**Map205 (205 kDa microtubule-associated protein) in Drosophila melanogaster**

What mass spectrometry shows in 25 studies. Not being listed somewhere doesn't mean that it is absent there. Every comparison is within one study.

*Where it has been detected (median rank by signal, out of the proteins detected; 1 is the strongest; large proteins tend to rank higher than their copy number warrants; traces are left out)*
S2R+ cells | rank 63 of 4200 (1 study)
trachea | rank 81 of 700 (1 study)
testis | rank 340 of 5700 (1 study)
preblastoderm embryo extract | rank 260 of 2500 (1 study)
S2 cells | rank 290 of 1400 (1 study)
prepupa | rank 700 of 6900 (1 study)
S2 cells (Drosophila melanogaster with Cricket paralysis virus) | rank 330 of 1400 (1 study)
flight muscle | rank 470 of 2200 (1 study)
female reproductive tract | rank 490 of 1700 (1 study)
embryo | rank 490 of 1600 (1 study)
larva | rank 950 of 5100 (2 studies, 880 to 1000)
whole body | rank 750 of 3100 (3 studies, 740 to 870)
head | rank 1100 of 5300 (3 studies, 970 to 1900)
midgut | rank 1000 of 2400 (1 study)

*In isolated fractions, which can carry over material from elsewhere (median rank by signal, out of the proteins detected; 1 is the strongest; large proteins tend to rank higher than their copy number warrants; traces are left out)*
ovarian somatic cells, chromatin | rank 54 of 690 (1 study)
L2-4 cells, soluble nuclear extract | rank 320 of 3800 (1 study)
S2 cells, lipid droplets | rank 440 of 4100 (1 study)
L2-4 cells, chromatin | rank 520 of 3400 (1 study)
L2-4 cells, cytoplasm | rank 650 of 3300 (1 study)
embryo, nucleus | rank 710 of 3600 (1 study)
L2-4 cells, membranes | rank 770 of 3900 (1 study)
L2-4 cells, final pellet | rank 920 of 3300 (1 study)
Kc167 cells, nucleus | rank 960 of 3600 (1 study)

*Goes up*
dissected guts of adult female Drosophila melanogaster | P. entomophila infection (16 h) vs uninfected | 1.7x (n=5)
indirect flight muscles of adult Drosophila melanogaster | salm knockdown vs wild type | 6.5x (n=2)

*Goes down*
whole third instar Drosophila melanogaster larvae | heterozygous atg2 mutation vs mtDNA mutator alone | 8.4x (n=4)
whole third instar Drosophila melanogaster larvae | heterozygous dilp1 mutation vs mtDNA mutator alone | 3.5x (n=4)
whole third instar Drosophila melanogaster larvae | heterozygous tim14 mutation vs mtDNA mutator alone | 3.3x (n=4)

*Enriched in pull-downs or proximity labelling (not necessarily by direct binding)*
NeutrAvidin pull-downs of biotinylated proteins from fat body of Drosophila melanogaster larvae 6 h after wing imaginal disc ablation | Golgi Mgat2-TurboID vs lacZ without TurboID | 2.3x (n=3)
NeutrAvidin pull-downs of biotinylated proteins from fat body of Drosophila melanogaster larvae 6 h after wing imaginal disc ablation | cytosolic V5-TurboID vs lacZ without TurboID | 12x (n=3)
NeutrAvidin pull-downs of biotinylated proteins from fat body of Drosophila melanogaster larvae 0 h after wing imaginal disc ablation | cytosolic V5-TurboID vs lacZ without TurboID | 55x (n=3)
NeutrAvidin pull-downs of biotinylated proteins from fat body of non-ablated Drosophila melanogaster larvae, sampled at the 0 h time point | cytosolic V5-TurboID vs lacZ without TurboID | 78x (n=3)
peptides released from oligo-dT pull-downs of Drosophila S2 cells | formaldehyde crosslinked vs non-crosslinked | quantified only in FA (n=3)

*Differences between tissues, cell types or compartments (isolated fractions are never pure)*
Drosophila melanogaster | jump muscle vs flight muscle | 2.4x higher (n=2)